Title: CDK2, Cyclin-dependent kinase 2, Bos taurus

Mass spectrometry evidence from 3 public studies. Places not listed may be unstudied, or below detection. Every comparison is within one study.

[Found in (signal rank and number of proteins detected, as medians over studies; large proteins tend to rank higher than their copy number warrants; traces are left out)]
* MDBK cells  no. 1400 of 3100 (1 study)
* MDBK cells (Bos taurus with Caprine alphaherpesvirus 1)  no. 1400 of 3100 (1 study)

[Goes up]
* small extracellular vesicles isolated by ultracentrifugation from foetal bovine serum | heat inactivation after EV depletion vs no heat inactivation | 2.7x (n=3)
* small extracellular vesicles isolated by ultracentrifugation from foetal bovine serum | heat inactivation after EV depletion vs heat inactivation before EV depletion | 2.8x (n=3)

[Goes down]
* primary bovine myoblast lines derived from skeletal muscle and expanded in culture | conventional differentiation medium vs undifferentiated myoblasts in myoblast medium | 2.2x (n=2)